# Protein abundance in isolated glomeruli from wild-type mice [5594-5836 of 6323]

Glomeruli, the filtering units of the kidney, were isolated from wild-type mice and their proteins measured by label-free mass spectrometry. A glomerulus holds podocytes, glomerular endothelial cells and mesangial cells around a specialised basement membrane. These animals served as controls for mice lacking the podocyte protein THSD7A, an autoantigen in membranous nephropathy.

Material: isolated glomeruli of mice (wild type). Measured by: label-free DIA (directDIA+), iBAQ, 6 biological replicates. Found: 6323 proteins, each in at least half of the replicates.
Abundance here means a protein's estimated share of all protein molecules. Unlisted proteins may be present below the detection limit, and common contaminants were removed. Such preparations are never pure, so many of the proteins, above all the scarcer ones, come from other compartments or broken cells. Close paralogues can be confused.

| rank | gene | accession | protein name | abundance (ppm) | seen in |
| --- | --- | --- | --- | --- | --- |
| 5594 | Znf579 | Q80VM4 | Zinc finger protein 579 | 0.77 | 6/6 |
| 5595 | Mgat4a | Q812G0 | Alpha-1,3-mannosyl-glycoprotein 4-beta-N-acetylglucosaminyltransferase A | 0.77 | 6/6 |
| 5596 | Vps9d1 | Q8C190 | VPS9 domain-containing protein 1 | 0.77 | 6/6 |
| 5597 | Smarcal1 | Q8BJL0 | SWI/SNF-related matrix-associated actin-dependent regulator of chromatin subfamily A-like protein 1 | 0.77 | 6/6 |
| 5598 | Leng8 | Q8CBY3 | Leukocyte receptor cluster member 8 homolog | 0.77 | 6/6 |
| 5599 | Pias3 | O54714 | E3 SUMO-protein ligase PIAS3 | 0.77 | 6/6 |
| 5600 | Hspa14 | Q99M31 | Heat shock 70 kDa protein 14 | 0.77 | 6/6 |
| 5601 | Aplf | Q9D842 | Aprataxin and PNK-like factor | 0.77 | 5/6 |
| 5602 | Arhgap44 | Q5SSM3 | Rho GTPase-activating protein 44 | 0.77 | 6/6 |
| 5603 | Q922C1 | Q922C1 | Uncharacterized protein C19orf44 homolog | 0.76 | 6/6 |
| 5604 | Mta3 | Q924K8 | Metastasis-associated protein MTA3 | 0.76 | 6/6 |
| 5605 | Aldh1b1 | Q9CZS1 | Aldehyde dehydrogenase X, mitochondrial | 0.76 | 6/6 |
| 5606 | Grb10 | Q60760 | Growth factor receptor-bound protein 10 | 0.76 | 6/6 |
| 5607 | Mnt | O08789 | Max-binding protein MNT | 0.76 | 6/6 |
| 5608 | Evpl | Q9D952 | Envoplakin | 0.76 | 6/6 |
| 5609 | Pdpr | Q7TSQ8 | Pyruvate dehydrogenase phosphatase regulatory subunit, mitochondrial | 0.76 | 5/6 |
| 5610 | Tiam1 | Q60610 | Rho guanine nucleotide exchange factor TIAM1 | 0.76 | 6/6 |
| 5611 | Znf652 | Q5DU09 | Zinc finger protein 652 | 0.75 | 6/6 |
| 5612 | Kctd9 | Q80UN1 | BTB/POZ domain-containing protein KCTD9 | 0.75 | 6/6 |
| 5613 | Marf1 | Q8BJ34 | Meiosis regulator and mRNA stability factor 1 | 0.75 | 6/6 |
| 5614 | Smg5 | Q6ZPY2 | Nonsense-mediated mRNA decay factor SMG5 | 0.75 | 6/6 |
| 5615 | Pcsk6 | F6XJP7 | Proprotein convertase subtilisin/kexin type 6 | 0.75 | 6/6 |
| 5616 | Tyro3 | P55144 | Tyrosine-protein kinase receptor TYRO3 | 0.75 | 6/6 |
| 5617 | Tmub1 | Q9JMG3 | Transmembrane and ubiquitin-like domain-containing protein 1 | 0.75 | 5/6 |
| 5618 | Nlrx1 | Q3TL44 | NLR family member X1 | 0.75 | 6/6 |
| 5619 | Ttc28 | Q80XJ3 | Tetratricopeptide repeat protein 28 | 0.74 | 6/6 |
| 5620 | Psmb3 | Q9R1P1 | Proteasome subunit beta type-3 | 0.74 | 5/6 |
| 5621 | Cdc23 | Q8BGZ4 | Cell division cycle protein 23 homolog | 0.74 | 6/6 |
| 5622 | Ggnbp2 | Q5SV77 | Gametogenetin-binding protein 2 | 0.74 | 6/6 |
| 5623 | Dnmbp | Q6TXD4 | Dynamin-binding protein | 0.74 | 6/6 |
| 5624 | Copg2 | Q9QXK3 | Coatomer subunit gamma-2 | 0.74 | 6/6 |
| 5625 | Znf281 | Q99LI5 | Zinc finger protein 281 | 0.74 | 6/6 |
| 5626 | Tmc8 | Q7TN58 | Transmembrane channel-like protein 8 | 0.74 | 5/6 |
| 5627 | Smg8 | Q8VE18 | Nonsense-mediated mRNA decay factor SMG8 | 0.74 | 6/6 |
| 5628 | Colec12 | Q8K4Q8 | Collectin-12 | 0.74 | 6/6 |
| 5629 | Ing1 | Q9QXV3 | Inhibitor of growth protein 1 | 0.74 | 6/6 |
| 5630 | Ngdn | Q9DB96 | Neuroguidin | 0.73 | 6/6 |
| 5631 | Nbr1 | P97432 | Next to BRCA1 gene 1 protein | 0.73 | 6/6 |
| 5632 | Fmo4 | Q8VHG0 | Dimethylaniline monooxygenase [N-oxide-forming] 4 | 0.73 | 6/6 |
| 5633 | Cubn | Q9JLB4 | Cubilin | 0.73 | 6/6 |
| 5634 | Kdm1b | Q8CIG3 | Lysine-specific histone demethylase 1B | 0.73 | 6/6 |
| 5635 | Map2 | P20357 | Microtubule-associated protein 2 | 0.73 | 6/6 |
| 5636 | Lyar | Q08288 | Cell growth-regulating nucleolar protein | 0.73 | 5/6 |
| 5637 | Pla2g15 | Q8VEB4 | Lysosomal phospholipase A and acyltransferase | 0.73 | 6/6 |
| 5638 | Rnd3 | P61588 | Rho-related GTP-binding protein RhoE | 0.73 | 4/6 |
| 5639 | Cog8 | Q9JJA2 | Conserved oligomeric Golgi complex subunit 8 | 0.72 | 6/6 |
| 5640 | Tmem106b | Q80X71 | Transmembrane protein 106B | 0.72 | 6/6 |
| 5641 | Ube4a | E9Q735 | Ubiquitin conjugation factor E4 A | 0.72 | 6/6 |
| 5642 | Map3k7 | Q62073 | Mitogen-activated protein kinase kinase kinase 7 | 0.72 | 6/6 |
| 5643 | Gnmt | Q9QXF8 | Glycine N-methyltransferase | 0.72 | 6/6 |
| 5644 | Abca14 | E9Q8F8 | ATP-binding cassette, sub-family A (ABC1), member 14 | 0.72 | 6/6 |
| 5645 | Lars2 | Q8VDC0 | Probable leucine--tRNA ligase, mitochondrial | 0.72 | 5/6 |
| 5646 | Cep131 | Q62036 | Centrosomal protein of 131 kDa | 0.72 | 6/6 |
| 5647 | Pdcd11 | Q6NS46 | Protein RRP5 homolog | 0.72 | 6/6 |
| 5648 | Smarcd1 | Q61466 | SWI/SNF-related matrix-associated actin-dependent regulator of chromatin subfamily D member 1 | 0.72 | 6/6 |
| 5649 | Bnip2 | O54940 | BCL2/adenovirus E1B 19 kDa protein-interacting protein 2 | 0.71 | 6/6 |
| 5650 | Abhd12 | Q99LR1 | Lysophosphatidylserine lipase ABHD12 | 0.71 | 6/6 |
| 5651 | Vwa2 | Q70UZ7 | von Willebrand factor A domain-containing protein 2 | 0.71 | 6/6 |
| 5652 | Carmil1 | Q6EDY6 | F-actin-uncapping protein LRRC16A | 0.71 | 6/6 |
| 5653 | Alox12 | P39655 | Polyunsaturated fatty acid lipoxygenase ALOX12 | 0.71 | 6/6 |
| 5654 | Dnaaf10 | Q8BGF3 | Dynein axonemal assembly factor 10 | 0.71 | 6/6 |
| 5655 | Comt | O88587 | Catechol O-methyltransferase | 0.71 | 6/6 |
| 5656 | Ip6k1 | Q6PD10 | Inositol hexakisphosphate kinase 1 | 0.7 | 6/6 |
| 5657 | Sipa1l1 | Q8C0T5 | Signal-induced proliferation-associated 1-like protein 1 | 0.7 | 6/6 |
| 5658 | Ascc3 | E9PZJ8 | Activating signal cointegrator 1 complex subunit 3 | 0.7 | 6/6 |
| 5659 | Eef2k | O08796 | Eukaryotic elongation factor 2 kinase | 0.7 | 6/6 |
| 5660 | Ciz1 | Q8VEH2 | CDKN1A interacting zinc finger protein 1 | 0.7 | 6/6 |
| 5661 | Cript | O70333 | Cysteine-rich PDZ-binding protein | 0.69 | 3/6 |
| 5662 | Oxa1l | Q8BGA9 | Mitochondrial inner membrane protein OXA1L | 0.69 | 5/6 |
| 5663 | Scmh1 | Q8K214 | Polycomb protein SCMH1 | 0.69 | 5/6 |
| 5664 | Cyld | Q80TQ2 | Ubiquitin carboxyl-terminal hydrolase CYLD | 0.69 | 6/6 |
| 5665 | Bltp1 | A2AAE1 | Bridge-like lipid transfer protein family member 1 | 0.69 | 6/6 |
| 5666 | Exd2 | Q8VEG4 | Exonuclease 3'-5' domain-containing protein 2 | 0.69 | 6/6 |
| 5667 | Myh14 | Q6URW6 | Myosin-14 | 0.69 | 5/6 |
| 5668 | Ptar1 | A0A494B9V8 | Protein prenyltransferase alpha subunit repeat containing 1 | 0.69 | 6/6 |
| 5669 | Zzz3 | Q6KAQ7 | ZZ-type zinc finger-containing protein 3 | 0.68 | 6/6 |
| 5670 | Gldc | Q91W43 | Glycine dehydrogenase (decarboxylating), mitochondrial | 0.68 | 5/6 |
| 5671 | Dcaf7 | P61963 | DDB1- and CUL4-associated factor 7 | 0.68 | 4/6 |
| 5672 | Dmgdh | Q9DBT9 | Dimethylglycine dehydrogenase, mitochondrial | 0.68 | 3/6 |
| 5673 | Rbm12b1 | Q80YR9 | RNA-binding protein 12B-A | 0.68 | 6/6 |
| 5674 | Fra10ac1 | Q8BP78 | Protein FRA10AC1 homolog | 0.68 | 6/6 |
| 5675 | Shd | O88834 | SH2 domain-containing adapter protein D | 0.67 | 6/6 |
| 5676 | Pomgnt1 | Q91X88 | Protein O-linked-mannose beta-1,2-N-acetylglucosaminyltransferase 1 | 0.67 | 6/6 |
| 5677 | Zdhhc8 | Q5Y5T5 | Palmitoyltransferase ZDHHC8 | 0.67 | 6/6 |
| 5678 | Flrt2 | Q8BLU0 | Leucine-rich repeat transmembrane protein FLRT2 | 0.67 | 6/6 |
| 5679 | Maged1 | Q9QYH6 | Melanoma-associated antigen D1 | 0.67 | 6/6 |
| 5680 | Rnf123 | Q5XPI3 | E3 ubiquitin-protein ligase RNF123 | 0.67 | 6/6 |
| 5681 | Rad9a | Q9Z0F6 | Cell cycle checkpoint control protein RAD9A | 0.67 | 5/6 |
| 5682 | Ddx41 | Q91VN6 | Probable ATP-dependent RNA helicase DDX41 | 0.67 | 5/6 |
| 5683 | Agpat5 | Q9D1E8 | 1-acyl-sn-glycerol-3-phosphate acyltransferase epsilon | 0.67 | 6/6 |
| 5684 | Znf687 | Q9D2D7 | Zinc finger protein 687 | 0.67 | 6/6 |
| 5685 | Setd2 | E9Q5F9 | Histone-lysine N-methyltransferase SETD2 | 0.66 | 6/6 |
| 5686 | Ltbp4 | Q8K4G1 | Latent-transforming growth factor beta-binding protein 4 | 0.66 | 6/6 |
| 5687 | Commd4 | Q9CQ02 | COMM domain-containing protein 4 | 0.66 | 5/6 |
| 5688 | Znf319 | Q9ERR8 | Zinc finger protein 319 | 0.66 | 6/6 |
| 5689 | Spen | Q62504 | Msx2-interacting protein | 0.66 | 6/6 |
| 5690 | Pik3r4 | Q8VD65 | Phosphoinositide 3-kinase regulatory subunit 4 | 0.66 | 6/6 |
| 5691 | Trpm7 | Q923J1 | Transient receptor potential cation channel subfamily M member 7 | 0.66 | 6/6 |
| 5692 | Mrpl4 | Q9DCU6 | Large ribosomal subunit protein uL4m | 0.65 | 6/6 |
| 5693 | Mphosph9 | A6H5Y1 | M-phase phosphoprotein 9 | 0.65 | 6/6 |
| 5694 | Bcl2l11 | O54918 | Bcl-2-like protein 11 | 0.65 | 6/6 |
| 5695 | Basp1 | Q91XV3 | Brain acid soluble protein 1 | 0.65 | 5/6 |
| 5696 | Psmd14 | O35593 | 26S proteasome non-ATPase regulatory subunit 14 | 0.65 | 6/6 |
| 5697 | Cdc42bpg | Q80UW5 | Serine/threonine-protein kinase MRCK gamma | 0.65 | 6/6 |
| 5698 | Sarg | Q8BI29 | Specifically androgen-regulated gene protein | 0.65 | 6/6 |
| 5699 | Bahcc1 | Q3UHR0 | BAH and coiled-coil domain-containing protein 1 | 0.65 | 6/6 |
| 5700 | Trdmt1 | O55055 | tRNA (cytosine(38)-C(5))-methyltransferase | 0.65 | 6/6 |
| 5701 | Setdb2 | Q8C267 | Histone-lysine N-methyltransferase SETDB2 | 0.65 | 6/6 |
| 5702 | Tmc6 | Q7TN60 | Transmembrane channel-like protein 6 | 0.65 | 5/6 |
| 5703 | Mecom | P14404 | Histone-lysine N-methyltransferase MECOM | 0.65 | 6/6 |
| 5704 | Lpin2 | Q99PI5 | Phosphatidate phosphatase LPIN2 | 0.65 | 6/6 |
| 5705 | Lclat1 | Q3UN02 | Lysocardiolipin acyltransferase 1 | 0.64 | 6/6 |
| 5706 | Trim5 | E9PV98 | Tripartite motif-containing 5 | 0.64 | 6/6 |
| 5707 | Cdh1 | P09803 | Cadherin-1 | 0.64 | 6/6 |
| 5708 | Rbfa | Q6P3B9 | Putative ribosome-binding factor A, mitochondrial | 0.64 | 6/6 |
| 5709 | Dtx2 | Q8R3P2 | Probable E3 ubiquitin-protein ligase DTX2 | 0.64 | 6/6 |
| 5710 | Pde5a | Q8CG03 | cGMP-specific 3',5'-cyclic phosphodiesterase | 0.63 | 6/6 |
| 5711 | Osbpl6 | Q8BXR9 | Oxysterol-binding protein-related protein 6 | 0.63 | 6/6 |
| 5712 | Neurl4 | Q5NCX5 | Neuralized-like protein 4 | 0.63 | 6/6 |
| 5713 | Dcaf1 | Q80TR8 | DDB1- and CUL4-associated factor 1 | 0.63 | 6/6 |
| 5714 | Smc6 | Q924W5 | Structural maintenance of chromosomes protein 6 | 0.63 | 6/6 |
| 5715 | Trpv4 | Q9EPK8 | Transient receptor potential cation channel subfamily V member 4 | 0.63 | 6/6 |
| 5716 | Ppp2r1b | Q7TNP2 | Serine/threonine-protein phosphatase 2A 65 kDa regulatory subunit A beta isoform | 0.63 | 6/6 |
| 5717 | Ccdc92 | Q8VDN4 | Coiled-coil domain-containing protein 92 | 0.62 | 5/6 |
| 5718 | Kansl1 | Q80TG1 | KAT8 regulatory NSL complex subunit 1 | 0.62 | 6/6 |
| 5719 | Rhoj | Q9ER71 | Rho-related GTP-binding protein RhoJ | 0.62 | 6/6 |
| 5720 | Ppp2r3a | B2RXC8 | 3222402P14Rik protein | 0.61 | 6/6 |
| 5721 | Tmem134 | Q8R0J4 | Transmembrane protein 134 | 0.61 | 6/6 |
| 5722 | Gtpbp2 | Q3UJK4 | GTP-binding protein 2 | 0.61 | 6/6 |
| 5723 | Lamp1 | P11438 | Lysosome-associated membrane glycoprotein 1 | 0.61 | 6/6 |
| 5724 | Heph | Q9Z0Z4 | Hephaestin | 0.61 | 6/6 |
| 5725 | Ntrk2 | P15209 | BDNF/NT-3 growth factors receptor | 0.61 | 6/6 |
| 5726 | Ercc4 | Q9QZD4 | DNA repair endonuclease XPF | 0.61 | 6/6 |
| 5727 | Ipo4 | Q8VI75 | Importin-4 | 0.61 | 6/6 |
| 5728 | Rsbn1 | Q80T69 | Lysine-specific demethylase 9 | 0.61 | 6/6 |
| 5729 | Bptf | A2A654 | Bromodomain PHD finger transcription factor | 0.61 | 6/6 |
| 5730 | Bmp1 | P98063 | Bone morphogenetic protein 1 | 0.61 | 5/6 |
| 5731 | Chd1l | Q9CXF7 | Chromodomain-helicase-DNA-binding protein 1-like | 0.6 | 6/6 |
| 5732 | Mcm2 | P97310 | DNA replication licensing factor MCM2 | 0.6 | 6/6 |
| 5733 | Cd93 | O89103 | Complement component C1q receptor | 0.6 | 6/6 |
| 5734 | Znf318 | Q99PP2 | Zinc finger protein 318 | 0.6 | 6/6 |
| 5735 | Utp15 | Q8C7V3 | U3 small nucleolar RNA-associated protein 15 homolog | 0.6 | 6/6 |
| 5736 | Herc2 | Q4U2R1 | E3 ubiquitin-protein ligase HERC2 | 0.6 | 6/6 |
| 5737 | Trim8 | Q99PJ2 | E3 ubiquitin-protein ligase TRIM8 | 0.6 | 5/6 |
| 5738 | Taf6l | Q8R2K4 | TAF6-like RNA polymerase II p300/CBP-associated factor-associated factor 65 kDa subunit 6L | 0.6 | 6/6 |
| 5739 | Fam193a | Q8CGI1 | Protein FAM193A | 0.6 | 6/6 |
| 5740 | Ggct | Q9D7X8 | Gamma-glutamylcyclotransferase | 0.6 | 6/6 |
| 5741 | Abl1 | P00520 | Tyrosine-protein kinase ABL1 | 0.6 | 6/6 |
| 5742 | Bap1 | Q99PU7 | Ubiquitin carboxyl-terminal hydrolase BAP1 | 0.6 | 6/6 |
| 5743 | Bbs2 | Q9CWF6 | BBSome complex member BBS2 | 0.59 | 6/6 |
| 5744 | Ralbp1 | Q62172 | RalA-binding protein 1 | 0.59 | 5/6 |
| 5745 | Vps8 | Q0P5W1 | Vacuolar protein sorting-associated protein 8 homolog | 0.59 | 6/6 |
| 5746 | Vasn | Q9CZT5 | Vasorin | 0.59 | 6/6 |
| 5747 | Sptlc1 | O35704 | Serine palmitoyltransferase 1 | 0.59 | 6/6 |
| 5748 | Osbpl5 | Q9ER64 | Oxysterol-binding protein-related protein 5 | 0.59 | 6/6 |
| 5749 | Vcan | Q62059 | Versican core protein | 0.59 | 5/6 |
| 5750 | Qrich1 | Q3UA37 | Transcriptional regulator QRICH1 | 0.58 | 6/6 |
| 5751 | Hs3st6 | Q5GFD5 | Heparan sulfate glucosamine 3-O-sulfotransferase 6 | 0.58 | 6/6 |
| 5752 | Gipc3 | Q8R5M0 | PDZ domain-containing protein GIPC3 | 0.58 | 6/6 |
| 5753 | Smg9 | Q9DB90 | Nonsense-mediated mRNA decay factor SMG9 | 0.58 | 6/6 |
| 5754 | Kmo | Q91WN4 | Kynurenine 3-monooxygenase | 0.58 | 3/6 |
| 5755 | Anapc5 | Q8BTZ4 | Anaphase-promoting complex subunit 5 | 0.57 | 6/6 |
| 5756 | Zfp869 | Q9DC47 | Zinc finger protein 869 | 0.57 | 5/6 |
| 5757 | C7 | D3YXF5 | Complement component C7 | 0.57 | 6/6 |
| 5758 | Ntng2 | Q8R4F1 | Netrin-G2 | 0.57 | 6/6 |
| 5759 | Aars2 | Q14CH7 | Alanine--tRNA ligase, mitochondrial | 0.57 | 6/6 |
| 5760 | Jmjd1c | Q69ZK6 | Probable JmjC domain-containing histone demethylation protein 2C | 0.57 | 6/6 |
| 5761 | Nr1d2 | Q60674 | Nuclear receptor subfamily 1 group D member 2 | 0.57 | 6/6 |
| 5762 | Tepsin | Q3U3N6 | AP-4 complex accessory subunit Tepsin | 0.57 | 6/6 |
| 5763 | Pde8a | O88502 | High affinity cAMP-specific and IBMX-insensitive 3',5'-cyclic phosphodiesterase 8A | 0.57 | 6/6 |
| 5764 | Aff4 | Q9ESC8 | AF4/FMR2 family member 4 | 0.57 | 6/6 |
| 5765 | Dusp12 | Q9D0T2 | Dual specificity protein phosphatase 12 | 0.57 | 6/6 |
| 5766 | Nudt17 | Q9CWD3 | m7GpppN-mRNA hydrolase NUDT17 | 0.57 | 6/6 |
| 5767 | Lats1 | Q8BYR2 | Serine/threonine-protein kinase LATS1 | 0.57 | 6/6 |
| 5768 | Mpp3 | O88910 | MAGUK p55 subfamily member 3 | 0.56 | 6/6 |
| 5769 | Rrp1 | P56183 | Ribosomal RNA processing protein 1 homolog A | 0.56 | 4/6 |
| 5770 | Nedd9 | O35177 | Enhancer of filamentation 1 | 0.56 | 5/6 |
| 5771 | C1qc | Q02105 | Complement C1q subcomponent subunit C | 0.56 | 5/6 |
| 5772 | Cntfr | O88507 | Ciliary neurotrophic factor receptor subunit alpha | 0.56 | 4/6 |
| 5773 | Baz2a | Q91YE5 | Bromodomain adjacent to zinc finger domain protein 2A | 0.56 | 6/6 |
| 5774 | Akr1c18 | Q8K023 | Aldo-keto reductase family 1 member C18 | 0.55 | 6/6 |
| 5775 | Golm2 | Q6P2L7 | Protein GOLM2 | 0.55 | 6/6 |
| 5776 | Usp11 | Q99K46 | Ubiquitin carboxyl-terminal hydrolase 11 | 0.55 | 6/6 |
| 5777 | Abhd6 | Q8R2Y0 | Monoacylglycerol lipase ABHD6 | 0.55 | 6/6 |
| 5778 | Nsd1 | O88491 | Histone-lysine N-methyltransferase, H3 lysine-36 specific | 0.55 | 6/6 |
| 5779 | Rbpj | P31266 | Recombining binding protein suppressor of hairless | 0.55 | 4/6 |
| 5780 | Rfc1 | P35601 | Replication factor C subunit 1 | 0.55 | 6/6 |
| 5781 | Smg7 | Q5RJH6 | Nonsense-mediated mRNA decay factor SMG7 | 0.55 | 6/6 |
| 5782 | Lmbrd2 | Q8C561 | G-protein coupled receptor-associated protein LMBRD2 | 0.54 | 5/6 |
| 5783 | Zmat1 | Q3V0C1 | Zinc finger matrin-type protein 1 | 0.54 | 6/6 |
| 5784 | Wdr18 | Q4VBE8 | WD repeat-containing protein 18 | 0.54 | 6/6 |
| 5785 | Lad1 | P57016 | Ladinin-1 | 0.54 | 6/6 |
| 5786 | Rnf130 | Q8VEM1 | E3 ubiquitin-protein ligase RNF130 | 0.54 | 6/6 |
| 5787 | Cybc1 | Q3TYS2 | Cytochrome b-245 chaperone 1 | 0.54 | 6/6 |
| 5788 | Itgb2 | P11835 | Integrin beta-2 | 0.53 | 6/6 |
| 5789 | Vangl2 | Q91ZD4 | Vang-like protein 2 | 0.53 | 6/6 |
| 5790 | Fem1b | Q9Z2G0 | Protein fem-1 homolog B | 0.53 | 6/6 |
| 5791 | Rab27b | Q99P58 | Ras-related protein Rab-27B | 0.53 | 5/6 |
| 5792 | Rab3il1 | Q8VDV3 | Guanine nucleotide exchange factor for Rab-3A | 0.53 | 6/6 |
| 5793 | Thoc2l | E9Q5E2 | THO complex subunit 2 | 0.53 | 6/6 |
| 5794 | Tbpl1 | P62340 | TATA box-binding protein-like 1 | 0.53 | 4/6 |
| 5795 | Ndufaf5 | A2APY7 | Arginine-hydroxylase NDUFAF5, mitochondrial | 0.53 | 6/6 |
| 5796 | Rnf6 | Q9DBU5 | E3 ubiquitin-protein ligase RNF6 | 0.53 | 6/6 |
| 5797 | Pla2g6 | P97819 | 85/88 kDa calcium-independent phospholipase A2 | 0.53 | 6/6 |
| 5798 | Snx29 | Q9D3S3 | Sorting nexin-29 | 0.53 | 6/6 |
| 5799 | Tmcc1 | Q69ZZ6 | Transmembrane and coiled-coil domains protein 1 | 0.53 | 6/6 |
| 5800 | Mafb | P54841 | Transcription factor MafB | 0.53 | 6/6 |
| 5801 | Stk11ip | Q3TAA7 | Serine/threonine-protein kinase 11-interacting protein | 0.52 | 6/6 |
| 5802 | Ptpre | P49446 | Receptor-type tyrosine-protein phosphatase epsilon | 0.52 | 6/6 |
| 5803 | Ighmbp2 | P40694 | DNA-binding protein SMUBP-2 | 0.52 | 6/6 |
| 5804 | Tshz2 | Q68FE9 | Teashirt homolog 2 | 0.52 | 5/6 |
| 5805 | Znf516 | Q7TSH3 | Zinc finger protein 516 | 0.52 | 6/6 |
| 5806 | Jag2 | Q9QYE5 | Protein jagged-2 | 0.52 | 6/6 |
| 5807 | Klhdc8b | Q9D2D9 | Kelch domain-containing protein 8B | 0.51 | 6/6 |
| 5808 | Clec14a | Q8VCP9 | C-type lectin domain family 14 member A | 0.51 | 6/6 |
| 5809 | Armc8 | Q9DBR3 | Armadillo repeat-containing protein 8 | 0.51 | 6/6 |
| 5810 | Wdr7 | Q920I9 | WD repeat-containing protein 7 | 0.51 | 6/6 |
| 5811 | Kdm5c | P41230 | Lysine-specific demethylase 5C | 0.51 | 6/6 |
| 5812 | Nfkbil1 | O88995 | NF-kappa-B inhibitor-like protein 1 | 0.51 | 6/6 |
| 5813 | Skic3 | F8VPK0 | Superkiller complex protein 3 | 0.51 | 6/6 |
| 5814 | Tcf20 | Q9EPQ8 | Transcription factor 20 | 0.51 | 6/6 |
| 5815 | Znf865 | Q3U3I9 | Zinc finger protein 865 | 0.51 | 6/6 |
| 5816 | Arhgap5 | P97393 | Rho GTPase-activating protein 5 | 0.51 | 6/6 |
| 5817 | Ltn1 | Q6A009 | E3 ubiquitin-protein ligase listerin | 0.51 | 6/6 |
| 5818 | Trappc12 | Q8K2L8 | Trafficking protein particle complex subunit 12 | 0.51 | 5/6 |
| 5819 | Col6a6 | Q8C6K9 | Collagen alpha-6(VI) chain | 0.51 | 6/6 |
| 5820 | Dock11 | A2AF47 | Dedicator of cytokinesis protein 11 | 0.5 | 6/6 |
| 5821 | Irak2 | Q8CFA1 | Interleukin-1 receptor-associated kinase-like 2 | 0.5 | 6/6 |
| 5822 | Phka2 | Q8BWJ3 | Phosphorylase b kinase regulatory subunit alpha, liver isoform | 0.5 | 6/6 |
| 5823 | Fras1 | Q80T14 | Extracellular matrix organizing protein FRAS1 | 0.5 | 6/6 |
| 5824 | Haus5 | Q9D786 | HAUS augmin-like complex subunit 5 | 0.5 | 6/6 |
| 5825 | Sipa1l3 | G3X9J0 | Signal-induced proliferation-associated 1-like protein 3 | 0.5 | 6/6 |
| 5826 | Kmt5a | Q2YDW7 | N-lysine methyltransferase KMT5A | 0.5 | 6/6 |
| 5827 | Acvr1b | Q61271 | Activin receptor type-1B | 0.5 | 6/6 |
| 5828 | Ankrd26 | Q811D2 | Ankyrin repeat domain-containing protein 26 | 0.5 | 5/6 |
| 5829 | Brpf3 | B2KF05 | Bromodomain and PHD finger-containing protein 3 | 0.5 | 6/6 |
| 5830 | Ikbip | Q9DBZ1 | Inhibitor of nuclear factor kappa-B kinase-interacting protein | 0.49 | 5/6 |
| 5831 | Bltp2 | Q5SYL3 | Bridge-like lipid transfer protein family member 2 | 0.49 | 6/6 |
| 5832 | Fat1 | A0A087WRT4 | FAT atypical cadherin 1 | 0.49 | 6/6 |
| 5833 | Trio | Q0KL02 | Triple functional domain protein | 0.49 | 6/6 |
| 5834 | Cadm1 | Q8R5M8 | Cell adhesion molecule 1 | 0.49 | 6/6 |
| 5835 | Lamc2 | Q61092 | Laminin subunit gamma-2 | 0.49 | 6/6 |
| 5836 | Vps13d | B1ART2 | Vacuolar protein sorting 13D | 0.49 | 6/6 |